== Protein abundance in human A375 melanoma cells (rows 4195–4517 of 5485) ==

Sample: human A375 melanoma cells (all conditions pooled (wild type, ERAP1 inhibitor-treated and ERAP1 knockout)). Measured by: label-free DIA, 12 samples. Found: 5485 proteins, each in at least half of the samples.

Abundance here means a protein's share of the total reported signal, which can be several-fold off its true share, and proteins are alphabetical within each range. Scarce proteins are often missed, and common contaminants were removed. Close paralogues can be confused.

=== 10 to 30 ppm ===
• ACAD8 Isobutyryl-CoA dehydrogenase, mitochondrial
• AGAP3 Arf-GAP with GTPase, ANK repeat and PH domain-containing protein 3
• AGO3 Protein argonaute-3
• AGTRAP Type-1 angiotensin II receptor-associated protein
• ALDH5A1 Succinate-semialdehyde dehydrogenase, mitochondrial
• APTX Aprataxin
• ARHGAP18 Rho GTPase-activating protein 18
• ATXN3 Ataxin-3
• AVL9 Late secretory pathway protein AVL9 homolog
• BCL10 B-cell lymphoma/leukemia 10
• BICD2 Protein bicaudal D homolog 2
• C2orf49 Ashwin
• CAP2 Adenylyl cyclase-associated protein 2
• CCDC9 Coiled-coil domain-containing protein 9
• CCNH Cyclin-H
• CDK13 Cyclin-dependent kinase 13
• CHD7 Chromodomain-helicase-DNA-binding protein 7
• CHURC1 Protein Churchill
• CMTR1 Cap-specific mRNA (nucleoside-2'-O-)-methyltransferase 1
• CNOT3 CCR4-NOT transcription complex subunit 3
• COL19A1 Collagen alpha-1(XIX) chain
• COMMD3 COMM domain-containing protein 3
• COQ3 Ubiquinone biosynthesis O-methyltransferase, mitochondrial
• COQ8B Atypical kinase COQ8B, mitochondrial
• COX11 Cytochrome c oxidase assembly protein COX11, mitochondrial
• COX7A2L Cytochrome c oxidase subunit 7A2-like, mitochondrial
• CRYL1 Lambda-crystallin homolog
• CRYZL1 Quinone oxidoreductase-like protein 1
• DCAKD Dephospho-CoA kinase domain-containing protein
• DMAC2 Distal membrane-arm assembly complex protein 2
• DNAJC17 DnaJ homolog subfamily C member 17
• ECHDC1 Ethylmalonyl-CoA decarboxylase
• EEF2K Eukaryotic elongation factor 2 kinase
• ERMP1 Endoplasmic reticulum metallopeptidase 1
• FBXO3 F-box only protein 3
• FITM2 Acyl-coenzyme A diphosphatase FITM2
• GDA Guanine deaminase
• GEMIN2 Gem-associated protein 2
• GET1 Guided entry of tail-anchored proteins factor 1
• GINS1 DNA replication complex GINS protein PSF1
• GNPAT Dihydroxyacetone phosphate acyltransferase
• GOLPH3L Golgi phosphoprotein 3-like
• GOSR2 Golgi SNAP receptor complex member 2
• GPR107 Protein GPR107
• GPX8 Probable glutathione peroxidase 8
• GTF2E1 General transcription factor IIE subunit 1
• HERPUD2 Homocysteine-responsive endoplasmic reticulum-resident ubiquitin-like domain member 2 protein
• HIRIP3 HIRA-interacting protein 3
• HPF1 Histone PARylation factor 1
• IFT74 Intraflagellar transport protein 74 homolog
• IFT81 Intraflagellar transport protein 81 homolog
• ITGB5 Integrin beta-5
• IVNS1ABP Influenza virus NS1A-binding protein
• JUND Transcription factor JunD
• KAT6B Histone acetyltransferase KAT6B
• KHDC4 KH homology domain-containing protein 4
• KIF1B Kinesin-like protein KIF1B
• KIFAP3 Kinesin-associated protein 3
• KLHDC4 Kelch domain-containing protein 4
• KMT2D Histone-lysine N-methyltransferase 2D
• LDAH Lipid droplet-associated hydrolase
• LENG8 Leukocyte receptor cluster member 8
• LETMD1 LETM1 domain-containing protein 1
• LIG1 DNA ligase 1
• LPCAT4 Lysophospholipid acyltransferase LPCAT4
• MACROH2A2 Core histone macro-H2A.2
• MAIP1 m-AAA protease-interacting protein 1, mitochondrial
• MBD2 Methyl-CpG-binding domain protein 2
• MEAF6 Chromatin modification-related protein MEAF6
• MECR Enoyl-[acyl-carrier-protein] reductase, mitochondrial
• MED18 Mediator of RNA polymerase II transcription subunit 18
• MFSD1 Lysosomal dipeptide transporter MFSD1
• MFSD10 Major facilitator superfamily domain-containing protein 10
• MGAT2 Alpha-1,6-mannosyl-glycoprotein 2-beta-N-acetylglucosaminyltransferase
• MGMT Methylated-DNA--protein-cysteine methyltransferase
• MIB1 E3 ubiquitin-protein ligase MIB1
• MKRN2 E3 ubiquitin-protein ligase makorin-2
• MMTAG2 Multiple myeloma tumor-associated protein 2
• MRFAP1 MORF4 family-associated protein 1
• MRPS10 Small ribosomal subunit protein uS10m
• MT-CYB Cytochrome b
• MTA3 Metastasis-associated protein MTA3
• MVD Diphosphomevalonate decarboxylase
• NDUFAF8 NADH dehydrogenase [ubiquinone] 1 alpha subcomplex assembly factor 8
• NDUFB2 NADH dehydrogenase [ubiquinone] 1 beta subcomplex subunit 2, mitochondrial
• NF1 Neurofibromin
• NFKBIB NF-kappa-B inhibitor beta
• NPEPL1 Probable aminopeptidase NPEPL1
• NRF1 Nuclear respiratory factor 1
• NT5DC2 5'-nucleotidase domain-containing protein 2
• NUDT9 ADP-ribose pyrophosphatase, mitochondrial
• ORC5 Origin recognition complex subunit 5
• PAXBP1 PAX3- and PAX7-binding protein 1
• PDXP Chronophin
• PDZD11 PDZ domain-containing protein 11
• PEX5 Peroxisomal targeting signal 1 receptor
• PGPEP1 Pyroglutamyl-peptidase 1
• PHF10 PHD finger protein 10
• PIGG GPI ethanolamine phosphate transferase 2, catalytic subunit
• PIGU GPI-anchor transamidase component PIGU
• PIK3C2A Phosphatidylinositol 4-phosphate 3-kinase C2 domain-containing subunit alpha
• POLE3 DNA polymerase epsilon subunit 3
• POLR1F DNA-directed RNA polymerase I subunit RPA43
• POLR2I DNA-directed RNA polymerase II subunit RPB9
• POLR2M DNA-directed RNA polymerase II subunit GRINL1A
• POP7 Ribonuclease P protein subunit p20
• PPIG Peptidyl-prolyl cis-trans isomerase G
• PRKRIP1 PRKR-interacting protein 1
• PRMT9 Protein arginine N-methyltransferase 9
• PRR12 Proline-rich protein 12
• PRUNE1 Exopolyphosphatase PRUNE1
• QPCTL Glutaminyl-peptide cyclotransferase-like protein
• RAB6B Ras-related protein Rab-6B
• RAD18 E3 ubiquitin-protein ligase RAD18
• RAI14 Ankycorbin
• RBM19 Probable RNA-binding protein 19
• RDH13 Retinol dehydrogenase 13
• RERE Arginine-glutamic acid dipeptide repeats protein
• RGS10 Regulator of G-protein signaling 10
• SAMD1 Sterile alpha motif domain-containing protein 1
• SASH1 SAM and SH3 domain-containing protein 1
• SCLY Selenocysteine lyase
• SDR39U1 Epimerase family protein SDR39U1
• SFSWAP Splicing factor, suppressor of white-apricot homolog
• SHTN1 Shootin-1
• SLC25A19 Mitochondrial thiamine pyrophosphate carrier
• SLC27A1 Long-chain fatty acid transport protein 1
• SLC30A6 Zinc transporter 6
• SLC37A4 Glucose-6-phosphate exchanger SLC37A4
• SLC4A1AP Kanadaptin
• SNAPIN SNARE-associated protein Snapin
• SPTLC2 Serine palmitoyltransferase 2
• STK11IP Serine/threonine-protein kinase 11-interacting protein
• SUDS3 Sin3 histone deacetylase corepressor complex component SDS3
• SUN1 SUN domain-containing protein 1
• SUZ12 Polycomb protein SUZ12
• TACC3 Transforming acidic coiled-coil-containing protein 3
• TADA3 Transcriptional adapter 3
• TAGLN3 Transgelin-3
• TANC1 Protein TANC1
• TANGO6 Transport and Golgi organization protein 6 homolog
• TAOK1 Serine/threonine-protein kinase TAO1
• TARBP2 RISC-loading complex subunit TARBP2
• TBCEL Tubulin-specific chaperone cofactor E-like protein
• TCAF1 TRPM8 channel-associated factor 1
• TINAGL1 Tubulointerstitial nephritis antigen-like
• TLE4 Transducin-like enhancer protein 4
• TOP3B DNA topoisomerase 3-beta-1
• TRPT1 tRNA 2'-phosphotransferase 1
• TRPV4 Transient receptor potential cation channel subfamily V member 4
• TRUB1 Pseudouridylate synthase TRUB1
• TUT7 Terminal uridylyltransferase 7
• TXNIP Thioredoxin-interacting protein
• UAP1L1 UDP-N-acetylhexosamine pyrophosphorylase-like protein 1
• UBE2A Ubiquitin-conjugating enzyme E2 A
• UNC119B Protein unc-119 homolog B
• UQCR11 Cytochrome b-c1 complex subunit 10
• USP16 Ubiquitin carboxyl-terminal hydrolase 16
• USP36 Ubiquitin carboxyl-terminal hydrolase 36
• VAMP2 Vesicle-associated membrane protein 2
• VAMP5 Vesicle-associated membrane protein 5
• VPS53 Vacuolar protein sorting-associated protein 53 homolog
• VTI1B Vesicle transport through interaction with t-SNAREs homolog 1B
• WARS2 Tryptophan--tRNA ligase, mitochondrial
• WDR13 WD repeat-containing protein 13
• WDR4 tRNA (guanine-N(7)-)-methyltransferase non-catalytic subunit WDR4
• YAP1 Transcriptional coactivator YAP1
• ZCCHC24 Zinc finger CCHC domain-containing protein 24
• ZWILCH Protein zwilch homolog

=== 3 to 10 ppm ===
• ABCC5 ATP-binding cassette sub-family C member 5
• ACTR3B Actin-related protein 3B
• ADA Adenosine deaminase
• ADGRG1 Adhesion G-protein coupled receptor G1
• AKAP11 A-kinase anchor protein 11
• ANLN Anillin
• APOBEC3B DNA dC->dU-editing enzyme APOBEC-3B
• ARL15 ADP-ribosylation factor-like protein 15
• ATG101 Autophagy-related protein 101
• ATP2B3 Plasma membrane calcium-transporting ATPase 3
• B3GLCT Beta-1,3-glucosyltransferase
• BCAR1 Breast cancer anti-estrogen resistance protein 1
• BCL2L13 Bcl-2-like protein 13
• BCL7C B-cell CLL/lymphoma 7 protein family member C
• BCS1L Mitochondrial chaperone BCS1
• BRD8 Bromodomain-containing protein 8
• CACTIN Splicing factor Cactin
• CCNB1 G2/mitotic-specific cyclin-B1
• CENPH Centromere protein H
• CFAP298 Cilia- and flagella-associated protein 298
• CFAP36 Cilia- and flagella-associated protein 36
• CFAP45 Cilia- and flagella-associated protein 45
• CHAF1B Chromatin assembly factor 1 subunit B
• CLP1 Polyribonucleotide 5'-hydroxyl-kinase Clp1
• CNOT4 CCR4-NOT transcription complex subunit 4
• COQ7 NADPH-dependent 3-demethoxyubiquinone 3-hydroxylase, mitochondrial
• CSNK1G3 Casein kinase I isoform gamma-3
• CTU1 Cytoplasmic tRNA 2-thiolation protein 1
• DCTPP1 dCTP pyrophosphatase 1
• DDX59 Probable ATP-dependent RNA helicase DDX59
• DEPTOR DEP domain-containing mTOR-interacting protein
• DNMBP Dynamin-binding protein
• DPH5 Diphthine methyl ester synthase
• DPH6 Diphthine--ammonia ligase
• ERGIC2 Endoplasmic reticulum-Golgi intermediate compartment protein 2
• EZH2 Histone-lysine N-methyltransferase EZH2
• FNBP4 Formin-binding protein 4
• FOXK2 Forkhead box protein K2
• FYTTD1 UAP56-interacting factor
• GATD1 Glutamine amidotransferase-like class 1 domain-containing protein 1
• GCFC2 Intron Large complex component GCFC2
• GHDC GH3 domain-containing protein
• GMIP GEM-interacting protein
• GNB1L Guanine nucleotide-binding protein subunit beta-like protein 1
• GTF2E2 Transcription initiation factor IIE subunit beta
• GULP1 PTB domain-containing engulfment adapter protein 1
• HEATR5B HEAT repeat-containing protein 5B
• HMG20B SWI/SNF-related matrix-associated actin-dependent regulator of chromatin subfamily E member 1-related
• INPP5B Type II inositol 1,4,5-trisphosphate 5-phosphatase
• IQGAP3 Ras GTPase-activating-like protein IQGAP3
• ISCU Iron-sulfur cluster assembly enzyme ISCU
• ITGB8 Integrin beta-8
• JMY Junction-mediating and -regulatory protein
• KDM5C Lysine-specific demethylase 5C
• KIDINS220 Kinase D-interacting substrate of 220 kDa
• KIF13B Kinesin-like protein KIF13B
• KIF22 Kinesin-like protein KIF22
• LIPA Lysosomal acid lipase/cholesteryl ester hydrolase
• LRRC8A Volume-regulated anion channel subunit LRRC8A
• LYN Tyrosine-protein kinase Lyn
• MALT1 Mucosa-associated lymphoid tissue lymphoma translocation protein 1
• MAN1B1 Endoplasmic reticulum mannosyl-oligosaccharide 1,2-alpha-mannosidase
• MAP3K7 Mitogen-activated protein kinase kinase kinase 7
• MAP4K5 Mitogen-activated protein kinase kinase kinase kinase 5
• MAPKAP1 Target of rapamycin complex 2 subunit MAPKAP1
• MAPKAPK2 MAP kinase-activated protein kinase 2
• MCL1 Induced myeloid leukemia cell differentiation protein Mcl-1
• MED6 Mediator of RNA polymerase II transcription subunit 6
• MINDY3 Ubiquitin carboxyl-terminal hydrolase MINDY-3
• MIOS GATOR2 complex protein MIOS
• MLKL Mixed lineage kinase domain-like protein
• MORF4L2 Mortality factor 4-like protein 2
• MTPAP Poly(A) RNA polymerase, mitochondrial
• MYSM1 Deubiquitinase MYSM1
• NAGA Alpha-N-acetylgalactosaminidase
• NANP N-acylneuraminate-9-phosphatase
• NEPRO Nucleolus and neural progenitor protein
• NFIC Nuclear factor 1 C-type
• NKIRAS2 NF-kappa-B inhibitor-interacting Ras-like protein 2
• NMI N-myc-interactor
• NOM1 Nucleolar MIF4G domain-containing protein 1
• NR3C1 Glucocorticoid receptor
• NSMCE1 Non-structural maintenance of chromosomes element 1 homolog
• NSMCE3 Non-structural maintenance of chromosomes element 3 homolog
• NUDT16L1 Tudor-interacting repair regulator protein
• OSBPL2 Oxysterol-binding protein-related protein 2
• PALS1 Protein PALS1
• PDIA5 Protein disulfide-isomerase A5
• PLA2G4A Cytosolic phospholipase A2
• PLPP2 Phospholipid phosphatase 2
• POLR3F DNA-directed RNA polymerase III subunit RPC6
• PRDM10 PR domain zinc finger protein 10
• PRIM1 DNA primase small subunit
• PTTG1IP Pituitary tumor-transforming gene 1 protein-interacting protein
• PUS3 tRNA pseudouridine(38/39) synthase
• PYROXD2 Pyridine nucleotide-disulfide oxidoreductase domain-containing protein 2
• QNG1 Queuosine 5'-phosphate N-glycosylase/hydrolase
• RABEP2 Rab GTPase-binding effector protein 2
• RABGEF1 Rab5 GDP/GTP exchange factor
• RAP2A Ras-related protein Rap-2a
• RASSF8 Ras association domain-containing protein 8
• RCOR3 REST corepressor 3
• RIPK2 Receptor-interacting serine/threonine-protein kinase 2
• RNF14 E3 ubiquitin-protein ligase RNF14
• RNF31 E3 ubiquitin-protein ligase RNF31
• RNF5 E3 ubiquitin-protein ligase RNF5
• RNF7 RING-box protein 2
• RPGR X-linked retinitis pigmentosa GTPase regulator
• RPRD1A Regulation of nuclear pre-mRNA domain-containing protein 1A
• RYBP RING1 and YY1-binding protein
• SAMD9 Sterile alpha motif domain-containing protein 9
• SERINC1 Serine incorporator 1
• SERINC3 Serine incorporator 3
• SGPL1 Sphingosine-1-phosphate lyase 1
• SIAE Sialate O-acetylesterase
• SIN3B Paired amphipathic helix protein Sin3b
• SLC33A1 Acetyl-coenzyme A transporter 1
• SMC6 Structural maintenance of chromosomes protein 6
• SMG8 Nonsense-mediated mRNA decay factor SMG8
• SMURF1 E3 ubiquitin-protein ligase SMURF1
• SNX18 Sorting nexin-18
• SP3 Transcription factor Sp3
• SPIN1 Spindlin-1
• SPTY2D1 Protein SPT2 homolog
• STX3 Syntaxin-3
• TAF4 Transcription initiation factor TFIID subunit 4
• TAF5 Transcription initiation factor TFIID subunit 5
• TAPT1 Transmembrane anterior posterior transformation protein 1 homolog
• TBC1D22A TBC1 domain family member 22A
• TBC1D9B TBC1 domain family member 9B
• TENT4B Terminal nucleotidyltransferase 4B
• TMF1 TATA element modulatory factor
• TPBG Trophoblast glycoprotein
• TPX2 Targeting protein for Xklp2
• TRAPPC2/TRAPPC2B Trafficking protein particle complex subunit 2
• TSC2 Tuberin
• TTC5 Tetratricopeptide repeat protein 5
• UBIAD1 UbiA prenyltransferase domain-containing protein 1
• UBP1 Upstream-binding protein 1
• URI1 Unconventional prefoldin RPB5 interactor 1
• UVRAG UV radiation resistance-associated gene protein
• VAMP4 Vesicle-associated membrane protein 4
• VPS26C Vacuolar protein sorting-associated protein 26C
• VPS33B Vacuolar protein sorting-associated protein 33B
• VPS37A Vacuolar protein sorting-associated protein 37A
• WDR91 WD repeat-containing protein 91
• WRAP73 WD repeat-containing protein WRAP73
• YES1 Tyrosine-protein kinase Yes
• YTHDC2 3'-5' RNA helicase YTHDC2
• ZFYVE19 Abscission/NoCut checkpoint regulator
• ZMYM3 Zinc finger MYM-type protein 3
• ZNF592 Zinc finger protein 592
• ZNG1C/ZNG1E Zinc-regulated GTPase metalloprotein activator 1C
• ZNRD2 Protein ZNRD2